# Targeted central metabolites in wild-type Synechococcus elongatus PCC 11801 cells grown at 1% CO2

Synechococcus elongatus PCC 11801 is a fast-growing, heat-tolerant cyanobacterium that fixes CO2 through the Calvin cycle. Wild-type cells were grown in shake flasks at 38 °C under 1% CO2 and sampled at mid-growth. A fixed panel of sugar phosphates, nucleotides, nucleotide sugars, cofactors and amino acids was then measured by LC-MS in negative mode. Each metabolite was quantified against a matching fully 13C-labelled extract of wild-type cells.

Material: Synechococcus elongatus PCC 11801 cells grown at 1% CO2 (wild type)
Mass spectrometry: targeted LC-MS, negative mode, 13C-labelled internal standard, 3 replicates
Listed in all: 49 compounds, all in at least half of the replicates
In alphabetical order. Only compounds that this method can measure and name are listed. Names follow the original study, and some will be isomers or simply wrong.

3-Oxohexanoyl-CoA
3-Phosphoglyceric acid
6-Phosphogluconic acid
Acetyl-CoA
ADP
ADP-glucose
ADP-ribose 1'',2''-cyclic phosphate
AMP
Aspartic acid
ATP
CDP
CMP
dTDP-rhamnose
dTMP
FAD
Fructose 1,6-bisphosphate
Fructose 6-phosphate
GABA
GDP
GDP-fucose
GDP-mannose
Glucose 6-phosphate
Glutamic acid
Glutamine
Glutathione disulfide
Glycine
GMP
GTP
IMP
N-Acetylglucosamine 6-phosphate
N-Acetylglutamic acid
NAD+
NADP+
Phosphoenolpyruvic acid
Pyroglutamic acid
Ribulose 1,5-bisphosphate
Sedoheptulose 1,7-bisphosphate
Sedoheptulose 7-phosphate
Succinic acid
Sucrose
Sucrose 6-phosphate
UDP
UDP-glucose
UDP-glucuronic acid
UDP-N-acetylglucosamine
UDP-N-acetylmuramic acid
UDP-xylose
UMP
XMP

The panel covers the Calvin cycle and sugar-phosphate intermediates, including ribulose 1,5-bisphosphate, 3-phosphoglycerate and sedoheptulose 1,7-bisphosphate. It also includes sucrose, which cyanobacteria accumulate as a compatible solute, and a range of nucleotide sugars used in cell-wall and polysaccharide synthesis. Because every value is a ratio to a labelled wild-type standard, the list shows which metabolites were measured and says nothing about their relative abundance.